Title: Sus scrofa NUP155 Nucleoporin 155 [A0A286ZQ50]

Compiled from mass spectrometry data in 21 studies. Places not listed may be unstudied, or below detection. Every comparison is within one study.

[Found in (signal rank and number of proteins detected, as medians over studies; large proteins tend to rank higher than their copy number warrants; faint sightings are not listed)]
granulosa cells	rank 350 of 3700 (2 studies, 150 to 540)
pituitary gland	rank 480 of 6400 (1 study)
anterior pituitary cells	rank 860 of 6400 (1 study)
sperm	rank 580 of 1700 (1 study)
pancreatic ductal organoids	rank 1600 of 8300 (1 study)
peripheral blood mononuclear cells	rank 1000 of 2800 (1 study)
sperm	rank 930 of 1800 (1 study)
endometrium	rank 1700 of 5100 (1 study)
proximal colon	rank 1500 of 3500 (1 study)
cecum	rank 1500 of 3500 (1 study)
ileum	rank 1600 of 3300 (1 study)
heart left ventricle	rank 1600 of 3500 (1 study)
airway leukocytes	rank 1400 of 2400 (1 study)
left atrium	rank 2100 of 5200 (1 study)
lung	rank 2300 of 6100 (1 study)
right atrium	rank 2300 of 5200 (1 study)
kidney	rank 1800 of 3300 (1 study)
right ventricle	rank 2300 of 5000 (1 study)
lung lower lobe	rank 1900 of 3200 (1 study)
left ventricle	rank 2500 of 5000 (1 study)
liver	rank 2700 of 5600 (1 study)
lung upper lobe	rank 1900 of 2900 (1 study)
duodenum	rank 2200 of 3500 (1 study)
pancreas	rank 3200 of 6500 (2 studies, 2500 to 4000)
lung	rank 3000 of 4600 (1 study)
longissimus dorsi muscle	rank 3200 of 5100 (1 study)